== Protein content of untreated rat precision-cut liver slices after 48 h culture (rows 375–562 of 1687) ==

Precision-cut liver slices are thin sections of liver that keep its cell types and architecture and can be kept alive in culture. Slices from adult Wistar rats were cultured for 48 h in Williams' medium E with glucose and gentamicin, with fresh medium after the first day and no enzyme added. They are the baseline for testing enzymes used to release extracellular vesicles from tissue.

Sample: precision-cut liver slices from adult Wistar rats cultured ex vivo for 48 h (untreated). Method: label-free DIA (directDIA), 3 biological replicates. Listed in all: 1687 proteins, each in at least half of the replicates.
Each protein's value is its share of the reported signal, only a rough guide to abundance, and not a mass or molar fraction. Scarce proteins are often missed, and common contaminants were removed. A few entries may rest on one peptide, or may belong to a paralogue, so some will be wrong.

- Aspdh – Aspartate dehydrogenase domain-containing protein [0.051%]
- Acox3 – Peroxisomal acyl-coenzyme A oxidase 3 [0.051%]
- Rps3a – Small ribosomal subunit protein eS1 [0.05%]
- Aox1 – Aldehyde oxidase 1 [0.05%]
- Ywhaz – 14-3-3 protein zeta/delta [0.05%]
- Alb – Albumin [0.05%]
- Oasl2 – 2'-5'-oligoadenylate synthase-like protein 2 [0.05%]
- Anxa5 – Annexin A5 [0.05%]
- Atp5me – ATP synthase F(0) complex subunit e, mitochondrial [0.049%]
- H1-4 – Histone H1.4 [0.049%]
- Fahd2a – Oxaloacetate tautomerase Fahd2a, mitochondrial [0.049%]
- Prdx3 – Thioredoxin-dependent peroxide reductase, mitochondrial [0.049%]
- Ugt2b – UDP-glucuronosyltransferase 2B2 [0.049%]
- Mif – Macrophage migration inhibitory factor [0.049%]
- Aadac – Arylacetamide deacetylase [0.048%]
- Rps26 – Small ribosomal subunit protein eS26 [0.048%]
- Rpl4 – Large ribosomal subunit protein uL4 [0.048%]
- P11517 – Hemoglobin subunit beta-2 [0.048%]
- Bckdhb – 2-oxoisovalerate dehydrogenase subunit beta, mitochondrial [0.048%]
- Retsat – All-trans-retinol 13,14-reductase [0.048%]
- Rps13 – Small ribosomal subunit protein uS15 [0.048%]
- Cpne7/Cpne9 – Copine-7 [0.047%]
- Fahd1 – Oxaloacetate tautomerase FAHD1, mitochondrial [0.047%]
- Rpl26 – Large ribosomal subunit protein uL24 [0.047%]
- Rps12 – Small ribosomal subunit protein eS12 [0.047%]
- Hsd17b6 – 17-beta-hydroxysteroid dehydrogenase type 6 [0.047%]
- Fabp7 – Fatty acid-binding protein, brain [0.047%]
- Ddah1 – N(G),N(G)-dimethylarginine dimethylaminohydrolase 1 [0.046%]
- Acss3 – Acyl-CoA synthetase short-chain family member 3, mitochondrial [0.046%]
- Reep6 – Receptor expression-enhancing protein 6 [0.046%]
- Apoe – Apolipoprotein E [0.046%]
- Rpl9 – Large ribosomal subunit protein uL6 [0.046%]
- Pdia5 – Protein disulfide-isomerase A5 [0.046%]
- Msn – Moesin [0.046%]
- Acox1 – Peroxisomal acyl-coenzyme A oxidase 1 [0.045%]
- P16391 – RT1 class I histocompatibility antigen, AA alpha chain [0.045%]
- P02761 – Major urinary protein [0.045%]
- Cct5 – T-complex protein 1 subunit epsilon [0.045%]
- Srd5a1 – 3-oxo-5-alpha-steroid 4-dehydrogenase 1 [0.045%]
- Sult1a1 – Sulfotransferase 1A1 [0.045%]
- Pon2 – Serum paraoxonase/arylesterase 2 [0.044%]
- Immt – MICOS complex subunit Mic60 [0.044%]
- Lmna – Prelamin-A/C [0.044%]
- Stoml2 – Stomatin-like protein 2, mitochondrial [0.044%]
- Eci2 – Enoyl-CoA delta isomerase 2 [0.044%]
- Ppia – Peptidyl-prolyl cis-trans isomerase A [0.043%]
- Akr1d1 – Aldo-keto reductase family 1 member D1 [0.043%]
- Agmat – Guanidino acid hydrolase, mitochondrial [0.043%]
- Lbp – Lipopolysaccharide-binding protein [0.043%]
- Lrrc59 – Leucine-rich repeat-containing protein 59 [0.043%]
- Copb2 – Coatomer subunit beta' [0.042%]
- Actr3 – Actin-related protein 3 [0.042%]
- Uba1 – Ubiquitin-like modifier-activating enzyme 1 [0.042%]
- Cyp4a14 – Cytochrome P450 4A14 [0.042%]
- Akr7a3 – Aldo-keto reductase family 7 member A3 [0.042%]
- Cyp2c6 – Cytochrome P450 2C6 [0.042%]
- Acly – ATP-citrate synthase [0.042%]
- Pbld – Phenazine biosynthesis-like domain-containing protein [0.042%]
- Mvp – Major vault protein [0.042%]
- Rab11b – Ras-related protein Rab-11B [0.042%]
- Ugt2b37 – UDP-glucuronosyltransferase 2B37 [0.041%]
- Rpl10 – Large ribosomal subunit protein uL16 [0.041%]
- Hao2 – 2-Hydroxyacid oxidase 2 [0.041%]
- Ugt1a6 – UDP-glucuronosyltransferase 1A6 [0.041%]
- Pls3 – Plastin-3 [0.041%]
- Pah – Phenylalanine-4-hydroxylase [0.041%]
- Pabpc1 – Polyadenylate-binding protein 1 [0.041%]
- Nit1 – Deaminated glutathione amidase [0.041%]
- Got1 – Aspartate aminotransferase, cytoplasmic [0.041%]
- Fdps – Farnesyl pyrophosphate synthase [0.04%]
- Gnb2 – Guanine nucleotide-binding protein G(I)/G(S)/G(T) subunit beta-2 [0.04%]
- Prdx2 – Peroxiredoxin-2 [0.04%]
- Rps25 – Small ribosomal subunit protein eS25 [0.04%]
- Gars1 – Glycine--tRNA ligase [0.04%]
- Atp5f1e – ATP synthase F(1) complex subunit epsilon, mitochondrial [0.04%]
- Akr7a2 – Aflatoxin B1 aldehyde reductase member 2 [0.04%]
- Pnp – Purine nucleoside phosphorylase [0.04%]
- P56571 – ES1 protein homolog, mitochondrial [0.039%]
- Hnrnph2 – Heterogeneous nuclear ribonucleoprotein H2 [0.039%]
- Decr2 – Peroxisomal 2,4-dienoyl-CoA reductase [(3E)-enoyl-CoA-producing] [0.039%]
- Psmb1 – Proteasome subunit beta type-1 [0.039%]
- Acad9 – Complex I assembly factor ACAD9, mitochondrial [0.038%]
- Hacl1 – 2-hydroxyacyl-CoA lyase 1 [0.038%]
- Tmed9 – Transmembrane emp24 domain-containing protein 9 [0.038%]
- Aldh1b1 – Aldehyde dehydrogenase X, mitochondrial [0.038%]
- Slco1a4 – Solute carrier organic anion transporter family member 1A4 [0.038%]
- Rps5 – Small ribosomal subunit protein uS7 [0.038%]
- Gsta4 – Glutathione S-transferase alpha-4 [0.037%]
- Atp5mk – ATP synthase F(0) complex subunit k, mitochondrial [0.037%]
- Hsph1 – Heat shock protein 105 kDa [0.037%]
- Rpl27 – Large ribosomal subunit protein eL27 [0.037%]
- Tmem33 – Transmembrane protein 33 [0.037%]
- Capza2 – F-actin-capping protein subunit alpha-2 [0.037%]
- Gsto1 – Glutathione S-transferase omega-1 [0.037%]
- Hspa4 – Heat shock 70 kDa protein 4 [0.037%]
- Samm50 – Sorting and assembly machinery component 50 homolog [0.037%]
- Cox5b – Cytochrome c oxidase subunit 5B, mitochondrial [0.037%]
- Plec – Plectin [0.037%]
- Cyp2c23 – Cytochrome P450 2C23 [0.036%]
- Coq8a – Atypical kinase COQ8A, mitochondrial [0.036%]
- Plg – Plasminogen [0.036%]
- Atp2a2 – Sarcoplasmic/endoplasmic reticulum calcium ATPase 2 [0.036%]
- Vwa5a – von Willebrand factor A domain-containing protein 5A [0.036%]
- Sccpdh – Saccharopine dehydrogenase-like oxidoreductase [0.036%]
- Lgals9 – Galectin-9 [0.036%]
- Dhrs4 – Dehydrogenase/reductase SDR family member 4 [0.036%]
- Fabp5 – Fatty acid-binding protein 5 [0.036%]
- Oat – Ornithine aminotransferase, mitochondrial [0.035%]
- Gk – Glycerol kinase [0.035%]
- Nampt – Nicotinamide phosphoribosyltransferase [0.035%]
- Rps11 – Small ribosomal subunit protein uS17 [0.035%]
- Sts – Steryl-sulfatase [0.035%]
- Rpl18a – Large ribosomal subunit protein eL20 [0.035%]
- Rpl31 – Large ribosomal subunit protein eL31 [0.035%]
- Rpl34 – Large ribosomal subunit protein eL34 [0.035%]
- Scp2 – Sterol carrier protein 2 [0.034%]
- Cand1 – Cullin-associated NEDD8-dissociated protein 1 [0.034%]
- Psmb2 – Proteasome subunit beta type-2 [0.034%]
- Ywhae – 14-3-3 protein epsilon [0.034%]
- Fn1 – Fibronectin [0.034%]
- Sar1b – Small COPII coat GTPase SAR1B [0.034%]
- Hagh – Hydroxyacylglutathione hydrolase, mitochondrial [0.034%]
- Agxt – Alanine--glyoxylate aminotransferase [0.034%]
- Hnrnpc – Heterogeneous nuclear ribonucleoprotein C [0.033%]
- Hnrnpf – Heterogeneous nuclear ribonucleoprotein F [0.033%]
- Dll4 – Delta-like protein 4 [0.033%]
- Eif4a3 – Eukaryotic initiation factor 4A-III [0.033%]
- Anxa3 – Annexin A3 [0.033%]
- Cpox – Oxygen-dependent coproporphyrinogen-III oxidase, mitochondrial [0.033%]
- Cept1 – Choline/ethanolaminephosphotransferase 1 [0.033%]
- Gstp1 – Glutathione S-transferase P [0.033%]
- Lrpprc – Leucine-rich PPR motif-containing protein, mitochondrial [0.033%]
- Ppp2cb/Ppp2ca – Serine/threonine-protein phosphatase 2A catalytic subunit beta isoform [0.033%]
- Acsm2 – Acyl-coenzyme A synthetase ACSM2, mitochondrial [0.033%]
- Erlin2 – Erlin-2 [0.033%]
- Dcxr – L-xylulose reductase [0.033%]
- Pon1 – Serum paraoxonase/arylesterase 1 [0.033%]
- Psma6 – Proteasome subunit alpha type-6 [0.033%]
- Kynu – Kynureninase [0.033%]
- Ndufv2 – NADH dehydrogenase [ubiquinone] flavoprotein 2, mitochondrial [0.033%]
- Hnrnpd – Heterogeneous nuclear ribonucleoprotein D0 [0.033%]
- Gstk1 – Glutathione S-transferase kappa 1 [0.032%]
- Rpl23 – Large ribosomal subunit protein uL14 [0.032%]
- Atp5pd – ATP synthase peripheral stalk subunit d, mitochondrial [0.032%]
- Myl6 – Myosin light polypeptide 6 [0.032%]
- Gsr – Glutathione reductase [0.032%]
- Msra – Mitochondrial peptide methionine sulfoxide reductase [0.032%]
- Sec11a – Signal peptidase complex catalytic subunit SEC11A [0.032%]
- Rac1 – Ras-related C3 botulinum toxin substrate 1 [0.031%]
- Rpl35a – Large ribosomal subunit protein eL33 [0.031%]
- Bhmt2 – S-methylmethionine--homocysteine S-methyltransferase BHMT2 [0.031%]
- Actg1 – Actin, cytoplasmic 2 [0.031%]
- Calu – Calumenin [0.031%]
- Rpl24 – Large ribosomal subunit protein eL24 [0.031%]
- Glyat – Glycine N-acyltransferase [0.031%]
- Glul – Glutamine synthetase [0.031%]
- Asgr1 – Asialoglycoprotein receptor 1 [0.031%]
- Sacm1l – Phosphatidylinositol-3-phosphatase SAC1 [0.031%]
- Apmap – Adipocyte plasma membrane-associated protein [0.031%]
- Sult1b1 – Sulfotransferase 1B1 [0.031%]
- Rps20 – Small ribosomal subunit protein uS10 [0.03%]
- Aass – Alpha-aminoadipic semialdehyde synthase, mitochondrial [0.03%]
- Ugt1a5 – UDP-glucuronosyltransferase 1A5 [0.03%]
- Rpl7a – Large ribosomal subunit protein eL8 [0.03%]
- Iah1 – Isoamyl acetate-hydrolyzing esterase 1 homolog [0.03%]
- Macroh2a1 – Core histone macro-H2A.1 [0.03%]
- Rab2a – Ras-related protein Rab-2A [0.03%]
- Rpl22 – Large ribosomal subunit protein eL22 [0.03%]
- Rab7a – Ras-related protein Rab-7a [0.03%]
- Ddx4 – Probable ATP-dependent RNA helicase DDX4 [0.029%]
- Cyp2e1 – Cytochrome P450 2E1 [0.029%]
- Ebp – 3-beta-hydroxysteroid-Delta(8),Delta(7)-isomerase [0.029%]
- Cox5a – Cytochrome c oxidase subunit 5A, mitochondrial [0.029%]
- Ube2d3 – Ubiquitin-conjugating enzyme E2 D3 [0.029%]
- Eif2s1 – Eukaryotic translation initiation factor 2 subunit 1 [0.029%]
- Vat1 – Synaptic vesicle membrane protein VAT-1 homolog [0.029%]
- Txnrd1 – Thioredoxin reductase 1, cytoplasmic [0.029%]
- Faah – Fatty-acid amide hydrolase 1 [0.029%]
- Phyh – Phytanoyl-CoA dioxygenase, peroxisomal [0.029%]
- Xdh – Xanthine dehydrogenase/oxidase [0.028%]
- Gclm – Glutamate--cysteine ligase regulatory subunit [0.028%]
- Dnajb11 – DnaJ homolog subfamily B member 11 [0.028%]
- Ap2a2 – AP-2 complex subunit alpha-2 [0.028%]
- Cyp4f4 – Cytochrome P450 4F4 [0.028%]
- Blvra – Biliverdin reductase A [0.028%]
- Acy1a – Aminoacylase-1A [0.028%]
- Magt1 – Dolichyl-diphosphooligosaccharide--protein glycosyltransferase subunit MAGT1 [0.028%]
- Aars1 – Alanine--tRNA ligase, cytoplasmic [0.028%]